Protein content of small extracellular vesicles from healthy human blood plasma [1-237 of 948]

Small extracellular vesicles were purified from the EDTA plasma of healthy volunteers, who served as controls in a study of livedo reticularis, a net-like skin discoloration linked to impaired dermal blood flow. Cells and platelets were removed by low-speed spins, and large vesicles by a 20,000 g spin. The small vesicles were then isolated by size-exclusion chromatography and pelleted at 100,000 g before their proteins were measured by mass spectrometry.

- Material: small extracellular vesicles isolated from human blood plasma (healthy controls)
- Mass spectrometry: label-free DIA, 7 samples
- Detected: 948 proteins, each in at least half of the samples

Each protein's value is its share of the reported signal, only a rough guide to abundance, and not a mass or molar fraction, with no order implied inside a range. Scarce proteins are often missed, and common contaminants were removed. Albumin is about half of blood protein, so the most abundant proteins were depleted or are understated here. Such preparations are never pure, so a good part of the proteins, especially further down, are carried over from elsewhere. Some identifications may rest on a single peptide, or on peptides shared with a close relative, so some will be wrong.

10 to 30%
A2M (Alpha-2-macroglobulin) [P01023]: annotated in: secreted; FGA (Fibrinogen alpha chain) [P02671]: annotated in: secreted; VWF (von Willebrand factor) [P04275]: annotated in: secreted and extracellular space.

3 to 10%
FGB (Fibrinogen beta chain) [P02675]: annotated in: secreted; FGG (Fibrinogen gamma chain) [P02679]: annotated in: secreted; FN1 (Fibronectin) [P02751]: annotated in: secreted and extracellular space.

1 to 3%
APOA1 (Apolipoprotein A-I) [P02647]: annotated in: secreted; C3 (Complement C3) [P01024]: annotated in: secreted and cell surface; HBA1 (Hemoglobin subunit alpha) [P69905]; IGHM (Immunoglobulin heavy constant mu) [P01871]: annotated in: secreted and cell membrane; IGKC (Immunoglobulin kappa constant) [P01834]: annotated in: secreted and cell membrane; RAP1B (Ras-related protein Rap-1b) [P61224]: annotated in: cell membrane and cytoplasm.

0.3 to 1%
ALB (Albumin) [P02768]: annotated in: secreted; APOB (Apolipoprotein B-100) [P04114]: annotated in: cytoplasm and secreted; C1QA (Complement C1q subcomponent subunit A) [P02745]: annotated in: secreted and cell surface; C1QB (Complement C1q subcomponent subunit B) [P02746]: annotated in: secreted and cell surface; C1S (Complement C1s subcomponent) [P09871]: annotated in: secreted and cell surface; C4A (Complement C4-A) [P0C0L4]: annotated in: secreted and synapse; C4BPA (C4b-binding protein alpha chain) [P04003]: annotated in: secreted; CD36 (Platelet glycoprotein 4) [P16671]: annotated in: cell membrane and membrane raft; CD9 (CD9 antigen) [P21926]: annotated in: cell membrane and membrane; CLU (Clusterin) [P10909]: annotated in: secreted and cytoplasm; F13A1 (Coagulation factor XIII A chain) [P00488]: annotated in: cytoplasm and secreted; FCN2 (Ficolin-2) [Q15485]: annotated in: secreted; HPR (Haptoglobin-related protein) [P00739]: annotated in: secreted; IGHA1 (Immunoglobulin heavy constant alpha 1) [P01876]: annotated in: secreted and cell membrane; IGHG1 (Immunoglobulin heavy constant gamma 1) [P01857]: annotated in: secreted and cell membrane.
IGKV3-20 (Immunoglobulin kappa variable 3-20) [P01619]: annotated in: secreted and cell membrane; IGKV4-1 (Immunoglobulin kappa variable 4-1) [P06312]: annotated in: secreted and cell membrane; IGLC2/IGLC3 (Immunoglobulin lambda constant 2) [P0DOY2]: annotated in: secreted and cell membrane; ITGA2B (Integrin alpha-IIb) [P08514]: annotated in: membrane; ITIH4 (Inter-alpha-trypsin inhibitor heavy chain H4) [Q14624]: annotated in: secreted; LBP (Lipopolysaccharide-binding protein) [P18428]: annotated in: secreted and cytoplasmic granule membrane; LGALS3BP (Galectin-3-binding protein) [Q08380]: annotated in: secreted and extracellular space; PFN1 (Profilin-1) [P07737]: annotated in: cytoplasm and cytoskeleton; PPIA (Peptidyl-prolyl cis-trans isomerase A) [P62937]: annotated in: cytoplasm and secreted; SLC4A1 (Band 3 anion transport protein) [P02730]: annotated in: cell membrane and basolateral cell membrane.

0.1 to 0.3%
ACTB (Actin, cytoplasmic 1) [P60709]: annotated in: cytoplasm and cytoskeleton; C1R (Complement C1r subcomponent) [P00736]: annotated in: secreted and cell surface; C9 (Complement component C9) [P02748]: annotated in: secreted and target cell membrane; CDC42 (Cell division control protein 42 homolog) [P60953]: annotated in: cell membrane and cytoplasm; CFL1 (Cofilin-1) [P23528]: annotated in: nucleus and cytoplasm; F8 (Coagulation factor VIII) [P00451]: annotated in: secreted and extracellular space; FERMT3 (Fermitin family homolog 3) [Q86UX7]: annotated in: cell projection and podosome; FLNA (Filamin-A) [P21333]: annotated in: cytoplasm and cell cortex; GSN (Gelsolin) [P06396]: annotated in: cytoplasm and cytoskeleton; HBB (Hemoglobin subunit beta) [P68871]; HLA-A (HLA class I histocompatibility antigen, A alpha chain) [P04439]: annotated in: cell membrane and endoplasmic reticulum; HYOU1 (Hypoxia up-regulated protein 1) [Q9Y4L1]: annotated in: endoplasmic reticulum; IGHG2 (Immunoglobulin heavy constant gamma 2) [P01859]: annotated in: secreted and cell membrane; IGHV4-34 (Immunoglobulin heavy variable 4-34) [P06331]: annotated in: secreted and cell membrane.
IGHV4-39 (Immunoglobulin heavy variable 4-39) [P01824]: annotated in: secreted and cell membrane; IGHV5-51 (Immunoglobulin heavy variable 5-51) [A0A0C4DH38]: annotated in: secreted and cell membrane; IGKV1-27 (Immunoglobulin kappa variable 1-27) [A0A075B6S5]: annotated in: secreted and cell membrane; IGKV1D-13/IGKV1-13 (Immunoglobulin kappa variable 1D-13) [A0A0B4J2D9]: annotated in: secreted and cell membrane; IGKV1D-33/IGKV1-33 (Immunoglobulin kappa variable 1D-33) [P01593]: annotated in: secreted and cell membrane; IGKV2-28/IGKV2D-28 (Immunoglobulin kappa variable 2-28) [A0A075B6P5]: annotated in: secreted and cell membrane; IGKV3-15 (Immunoglobulin kappa variable 3-15) [P01624]: annotated in: secreted and cell membrane; IGLL5 (Immunoglobulin lambda-like polypeptide 5) [B9A064]: annotated in: secreted; ITGA6 (Integrin alpha-6) [P23229]: annotated in: cell membrane; ITGB1 (Integrin beta-1) [P05556]: annotated in: cell membrane and cell projection; ITGB3 (Integrin beta-3) [P05106]: annotated in: cell membrane and cell projection; LDHB (L-lactate dehydrogenase B chain) [P07195]: annotated in: cytoplasm and mitochondrion; MSN (Moesin) [P26038]: annotated in: cell membrane and cytoplasm; PARVB (Beta-parvin) [Q9HBI1]: annotated in: cell junction and focal adhesion.
PIGR (Polymeric immunoglobulin receptor) [P01833]: annotated in: cell membrane and secreted; PKM (Pyruvate kinase PKM) [P14618]: annotated in: cytoplasm and nucleus; PLEK (Pleckstrin) [P08567]; PROS1 (Vitamin K-dependent protein S) [P07225]: annotated in: secreted; RSU1 (Ras suppressor protein 1) [Q15404]; SERPINA1 (Alpha-1-antitrypsin) [P01009]: annotated in: secreted and endoplasmic reticulum; SERPINC1 (Antithrombin-III) [P01008]: annotated in: secreted and extracellular space; SLC2A1 (Solute carrier family 2, facilitated glucose transporter member 1) [P11166]: annotated in: cell membrane and melanosome; TF (Serotransferrin) [P02787]: annotated in: secreted; TFRC (Transferrin receptor protein 1) [P02786]: annotated in: cell membrane and melanosome; THBS1 (Thrombospondin-1) [P07996]: annotated in: secreted and cell surface; TUBA1B/TUBA1C (Tubulin alpha-1B chain) [P68363]: annotated in: cytoplasm and cytoskeleton; TUBA4A (Tubulin alpha-4A chain) [P68366]: annotated in: cytoplasm and cytoskeleton; UBB/UBC/RPS27A/… (Polyubiquitin-B) [P0CG47]: annotated in: cytoplasm and nucleus.
VCL (Vinculin) [P18206]: annotated in: cell membrane and cell junction; VTN (Vitronectin) [P04004]: annotated in: secreted and extracellular space; YWHAB (14-3-3 protein beta/alpha) [P31946]: annotated in: cytoplasm and melanosome; YWHAZ (14-3-3 protein zeta/delta) [P63104]: annotated in: cytoplasm and melanosome.

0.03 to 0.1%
ACTN1 (Alpha-actinin-1) [P12814]: annotated in: cytoplasm and cytoskeleton; ACTR3 (Actin-related protein 3) [P61158]: annotated in: cytoplasm and cytoskeleton; ADIPOQ (Adiponectin) [Q15848]: annotated in: secreted; ALDOA (Fructose-bisphosphate aldolase A) [P04075]: annotated in: cytoplasm and myofibril; AMBP (Protein AMBP) [P02760]: annotated in: secreted and endoplasmic reticulum; ANPEP (Aminopeptidase N) [P15144]: annotated in: cell membrane; ANXA5 (Annexin A5) [P08758]; APCS (Serum amyloid P-component) [P02743]: annotated in: secreted; APOA2 (Apolipoprotein A-II) [P02652]: annotated in: secreted; APOC3 (Apolipoprotein C-III) [P02656]: annotated in: secreted; APOE (Apolipoprotein E) [P02649]: annotated in: secreted and extracellular space; APOH (Beta-2-glycoprotein 1) [P02749]: annotated in: secreted; APOL1 (Apolipoprotein L1) [O14791]: annotated in: secreted; AQP1 (Aquaporin-1) [P29972]: annotated in: cell membrane; ARF3/ARF1 (ADP-ribosylation factor 3) [P61204]: annotated in: Golgi and cytoplasm; ARPC3 (Actin-related protein 2/3 complex subunit 3) [O15145]: annotated in: cytoplasm and cytoskeleton; ARPC4 (Actin-related protein 2/3 complex subunit 4) [P59998]: annotated in: cytoplasm and cytoskeleton; ASAP2 (Arf-GAP with SH3 domain, ANK repeat and PH domain-containing protein 2) [O43150]: annotated in: cytoplasm and Golgi; ATP6V0D1 (V-type proton ATPase subunit d 1) [P61421]: annotated in: membrane and lysosome; AZGP1 (Zinc-alpha-2-glycoprotein) [P25311]: annotated in: secreted; BIN2 (Bridging integrator 2) [Q9UBW5]: annotated in: cytoplasm and cell projection; BTK (Tyrosine-protein kinase BTK) [Q06187]: annotated in: cytoplasm and cell membrane.
C1QC (Complement C1q subcomponent subunit C) [P02747]: annotated in: secreted and cell surface; C4B (Complement C4-B) [P0C0L5]: annotated in: secreted and synapse; C5 (Complement C5) [P01031]: annotated in: secreted and target cell membrane; C6 (Complement component C6) [P13671]: annotated in: secreted and target cell membrane; C8A (Complement component C8 alpha chain) [P07357]: annotated in: secreted and target cell membrane; C8B (Complement component C8 beta chain) [P07358]: annotated in: secreted and target cell membrane; CA1 (Carbonic anhydrase 1) [P00915]: annotated in: cytoplasm; CA2 (Carbonic anhydrase 2) [P00918]: annotated in: cytoplasm and cell membrane; CAP1 (Adenylyl cyclase-associated protein 1) [Q01518]: annotated in: cell membrane; CAPNS1 (Calpain small subunit 1) [P04632]: annotated in: cytoplasm and cell membrane; CAVIN2 (Caveolae-associated protein 2) [O95810]: annotated in: cytoplasm and cytosol; CD226 (CD226 antigen) [Q15762]: annotated in: cell membrane; CD5L (CD5 antigen-like) [O43866]: annotated in: secreted and cytoplasm; CETP (Cholesteryl ester transfer protein) [P11597]: annotated in: secreted; CLDN5 (Claudin-5) [O00501]: annotated in: cell junction and tight junction; CLIC1 (Chloride intracellular channel protein 1) [O00299]: annotated in: nucleus and cytoplasm; CLIC4 (Chloride intracellular channel protein 4) [Q9Y696]: annotated in: cytoplasm and cytoskeleton; COL6A3 (Collagen alpha-3(VI) chain) [P12111]: annotated in: secreted and extracellular space; COLEC10 (Collectin-10) [Q9Y6Z7]: annotated in: secreted and Golgi; COTL1 (Coactosin-like protein) [Q14019]: annotated in: cytoplasm and cytoskeleton; CPNE1 (Copine-1) [Q99829]: annotated in: nucleus and cytoplasm; DIAPH1 (Protein diaphanous homolog 1) [O60610]: annotated in: cell membrane and cell projection.
DSTN (Destrin) [P60981]; ECM1 (Extracellular matrix protein 1) [Q16610]: annotated in: secreted and extracellular space; EHD3 (EH domain-containing protein 3) [Q9NZN3]: annotated in: recycling endosome membrane and cell membrane; ENO1 (Alpha-enolase) [P06733]: annotated in: cytoplasm and cell membrane; ENSEMBL:ENSBTAP00000024146; FABP5 (Fatty acid-binding protein 5) [Q01469]: annotated in: cytoplasm and nucleus; FAH (Fumarylacetoacetase) [P16930]; FCGBP (IgGFc-binding protein) [Q9Y6R7]: annotated in: secreted; FCN1 (Ficolin-1) [O00602]: annotated in: secreted and cell membrane; FCN3 (Ficolin-3) [O75636]: annotated in: secreted; GAPDH (Glyceraldehyde-3-phosphate dehydrogenase) [P04406]: annotated in: cytoplasm and cytosol; GC (Vitamin D-binding protein) [P02774]: annotated in: secreted; GNAI2 (Guanine nucleotide-binding protein G(i) subunit alpha-2) [P04899]: annotated in: cytoplasm and cytoskeleton; GNAQ (Guanine nucleotide-binding protein G(q) subunit alpha) [P50148]: annotated in: cell membrane and Golgi; GP1BA (Platelet glycoprotein Ib alpha chain) [P07359]: annotated in: membrane; GP1BB (Platelet glycoprotein Ib beta chain) [P13224]: annotated in: membrane; GYPA (Glycophorin-A) [P02724]: annotated in: cell membrane; HRG (Histidine-rich glycoprotein) [P04196]: annotated in: secreted; HSPA1A/HSPA1B (Heat shock 70 kDa protein 1A) [P0DMV8]: annotated in: cytoplasm and nucleus; HSPA8 (Heat shock cognate 71 kDa protein) [P11142]: annotated in: cytoplasm and melanosome; ICAM2 (Intercellular adhesion molecule 2) [P13598]: annotated in: membrane and cell projection; IGHG4 (Immunoglobulin heavy constant gamma 4) [P01861]: annotated in: secreted and cell membrane.
IGHV2-70 (Immunoglobulin heavy variable 2-70) [P01814]: annotated in: secreted and cell membrane; IGHV3-21 (Immunoglobulin heavy variable 3-21) [A0A0B4J1V1]: annotated in: secreted and cell membrane; IGHV3-30/IGHV3-30-3/IGHV3-30-5 (Immunoglobulin heavy variable 3-30) [P01768]: annotated in: secreted and cell membrane; IGHV3-49 (Immunoglobulin heavy variable 3-49) [A0A0A0MS15]: annotated in: secreted and cell membrane; IGHV3-53 (Immunoglobulin heavy variable 3-53) [P01767]: annotated in: secreted and cell membrane; IGHV3-7 (Immunoglobulin heavy variable 3-7) [P01780]: annotated in: secreted and cell membrane; IGHV3-74 (Immunoglobulin heavy variable 3-74) [A0A0B4J1X5]: annotated in: secreted and cell membrane; IGHV4-38-2 (Immunoglobulin heavy variable 4-38-2) [P0DP08]: annotated in: secreted and cell membrane; IGKV1-12/IGKV1D-12 (Immunoglobulin kappa variable 1-12) [A0A0C4DH73]: annotated in: secreted and cell membrane; IGKV1-5 (Immunoglobulin kappa variable 1-5) [P01602]: annotated in: secreted and cell membrane; IGKV2-30 (Immunoglobulin kappa variable 2-30) [P06310]: annotated in: secreted and cell membrane; IGKV3D-11/IGKV3-11 (Immunoglobulin kappa variable 3D-11) [A0A0A0MRZ8]: annotated in: secreted and cell membrane; IGLV1-47 (Immunoglobulin lambda variable 1-47) [P01700]: annotated in: secreted and cell membrane; IGLV6-57 (Immunoglobulin lambda variable 6-57) [P01721]: annotated in: secreted and cell membrane; INF2 (Inverted formin-2) [Q27J81]: annotated in: cytoplasm and perinuclear region; ITGA2 (Integrin alpha-2) [P17301]: annotated in: membrane; ITIH1 (Inter-alpha-trypsin inhibitor heavy chain H1) [P19827]: annotated in: secreted; JCHAIN (Immunoglobulin J chain) [P01591]: annotated in: secreted; KLF8 (Krueppel-like factor 8) [O95600]: annotated in: nucleus; KNG1 (Kininogen-1) [P01042]: annotated in: secreted and extracellular space; LAMP2 (Lysosome-associated membrane glycoprotein 2) [P13473]: annotated in: lysosome and endosome membrane; LCP1 (Plastin-2) [P13796]: annotated in: cytoplasm and cytoskeleton.
LDHA (L-lactate dehydrogenase A chain) [P00338]: annotated in: cytoplasm; MASP1 (Mannan-binding lectin serine protease 1) [P48740]: annotated in: secreted; MASP2 (Mannan-binding lectin serine protease 2) [O00187]: annotated in: secreted; MYH9 (Myosin-9) [P35579]: annotated in: cytoplasm and cytoskeleton; NID1 (Nidogen-1) [P14543]: annotated in: secreted and extracellular space; NRAS/HRAS/KRAS (GTPase NRas) [P01111]: annotated in: cell membrane and Golgi; OIT3 (Oncoprotein-induced transcript 3 protein) [Q8WWZ8]: annotated in: nucleus; OLFM4 (Olfactomedin-4) [Q6UX06]: annotated in: secreted and extracellular space; PDCD10 (Programmed cell death protein 10) [Q9BUL8]: annotated in: cytoplasm and Golgi; PDCD6IP (Programmed cell death 6-interacting protein) [Q8WUM4]: annotated in: cytoplasm and cytosol; PDIA3 (Protein disulfide-isomerase A3) [P30101]: annotated in: endoplasmic reticulum and melanosome; PECAM1 (Platelet endothelial cell adhesion molecule) [P16284]: annotated in: cell membrane and membrane raft; PGD (6-phosphogluconate dehydrogenase, decarboxylating) [P52209]: annotated in: cytoplasm; PLA2G4D (Cytosolic phospholipase A2 delta) [Q86XP0]: annotated in: cytoplasm and cytosol; PLG (Plasminogen) [P00747]: annotated in: secreted; PPBP (Platelet basic protein) [P02775]: annotated in: secreted; PPP1CB (Serine/threonine-protein phosphatase PP1-beta catalytic subunit) [P62140]: annotated in: cytoplasm and nucleus; PRDX2 (Peroxiredoxin-2) [P32119]: annotated in: cytoplasm; PRDX6 (Peroxiredoxin-6) [P30041]: annotated in: cytoplasm and lysosome; PRG4 (Proteoglycan 4) [Q92954]: annotated in: secreted; RAB10 (Ras-related protein Rab-10) [P61026]: annotated in: cytoplasmic vesicle membrane and Golgi; RAB11B (Ras-related protein Rab-11B) [Q15907]: annotated in: recycling endosome membrane and cytoplasmic vesicle.
RAB1B (Ras-related protein Rab-1B) [Q9H0U4]: annotated in: cytoplasm and membrane; RAB27B (Ras-related protein Rab-27B) [O00194]: annotated in: membrane and late endosome; RALB (Ras-related protein Ral-B) [P11234]: annotated in: cell membrane and midbody; RAP2B (Ras-related protein Rap-2b) [P61225]: annotated in: recycling endosome membrane; RASA3 (Ras GTPase-activating protein 3) [Q14644]: annotated in: cell membrane; RDX (Radixin) [P35241]: annotated in: cell membrane and cytoplasm; RHOA (Transforming protein RhoA) [P61586]: annotated in: cell membrane and cytoplasm; SAR1A (Small COPII coat GTPase SAR1A) [Q9NR31]: annotated in: endoplasmic reticulum and Golgi; SDCBP (Syntenin-1) [O00560]: annotated in: cell junction and focal adhesion; SEPTIN7 (Septin-7) [Q16181]: annotated in: cytoplasm and chromosome; SERPIND1 (Heparin cofactor 2) [P05546]; SLC1A5 (Neutral amino acid transporter B(0)) [Q15758]: annotated in: cell membrane and melanosome; SLC2A3 (Solute carrier family 2, facilitated glucose transporter member 3) [P11169]: annotated in: cell membrane and perikaryon; SLC43A3 (Equilibrative nucleobase transporter 1) [Q8NBI5]: annotated in: basolateral cell membrane; SLC44A1 (Choline transporter-like protein 1) [Q8WWI5]: annotated in: cell membrane and mitochondrion; SLC44A2 (Choline transporter-like protein 2) [Q8IWA5]: annotated in: cell membrane and mitochondrion; SRCAP (Helicase SRCAP) [Q6ZRS2]: annotated in: nucleus; STOM (Stomatin) [P27105]: annotated in: cell membrane and cytoplasm; STX7 (Syntaxin-7) [O15400]: annotated in: early endosome membrane; STXBP2 (Syntaxin-binding protein 2) [Q15833]; SVEP1 (Sushi, von Willebrand factor type A, EGF and pentraxin domain-containing protein 1) [Q4LDE5]: annotated in: secreted and nucleus; TKT (Transketolase) [P29401].
TLN1 (Talin-1) [Q9Y490]: annotated in: cell projection and ruffle membrane; TNFAIP8 (Tumor necrosis factor alpha-induced protein 8) [O95379]: annotated in: cytoplasm; TPM3 (Tropomyosin alpha-3 chain) [P06753]: annotated in: cytoplasm and cytoskeleton; TPM4 (Tropomyosin alpha-4 chain) [P67936]: annotated in: cytoplasm and cytoskeleton; TSPAN14 (Tetraspanin-14) [Q8NG11]: annotated in: cell membrane; TTR (Transthyretin) [P02766]: annotated in: secreted and cytoplasm; TUBB (Tubulin beta chain) [P07437]: annotated in: cytoplasm and cytoskeleton; TUBB1 (Tubulin beta-1 chain) [Q9H4B7]: annotated in: cytoplasm and cytoskeleton; TYMP (Thymidine phosphorylase) [P19971]; USP5 (Ubiquitin carboxyl-terminal hydrolase 5) [P45974]: annotated in: cytoplasm and stress granule; YWHAE (14-3-3 protein epsilon) [P62258]: annotated in: nucleus and cytoplasm.

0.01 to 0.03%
ANXA4 (Annexin A4) [P09525]: annotated in: zymogen granule membrane; ARHGDIB (Rho GDP-dissociation inhibitor 2) [P52566]: annotated in: cytoplasm and cytosol; CMTM6 (CKLF-like MARVEL transmembrane domain-containing protein 6) [Q9NX76]: annotated in: cell membrane and early endosome membrane; CORO1C (Coronin-1C) [Q9ULV4]: annotated in: cell membrane and cell projection; CP (Ceruloplasmin) [P00450]: annotated in: secreted; FLOT2 (Flotillin-2) [Q14254]: annotated in: cell membrane and membrane; IGLV3-21 (Immunoglobulin lambda variable 3-21) [P80748]: annotated in: secreted and cell membrane; ITIH2 (Inter-alpha-trypsin inhibitor heavy chain H2) [P19823]: annotated in: secreted; PRKAR1A (cAMP-dependent protein kinase type I-alpha regulatory subunit) [P10644]: annotated in: cell membrane; PRKCB (Protein kinase C beta type) [P05771]: annotated in: cytoplasm and nucleus; RAB6B (Ras-related protein Rab-6B) [Q9NRW1]: annotated in: Golgi and endoplasmic reticulum.

Abundant plasma proteins that co-purify with vesicles sit at the top, including von Willebrand factor, fibrinogen chains, alpha-2-macroglobulin, fibronectin, immunoglobulins and complement components. Integrin alpha-IIb, CD36 and Rap-1b suggest a platelet contribution, while CD9 is a general vesicle marker. Hemoglobin alpha and band 3 point to a red-cell contribution.